**DUF7894 domain-containing protein (LOC100781998), Glycine max**

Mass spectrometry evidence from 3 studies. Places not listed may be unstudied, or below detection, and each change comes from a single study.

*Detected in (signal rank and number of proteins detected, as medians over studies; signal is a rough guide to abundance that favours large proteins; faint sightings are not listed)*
alternative protein food	no. 2000 of 4300 (1 study)
leaf	no. 2700 of 7200 (1 study)
root	no. 2500 of 5500 (1 study)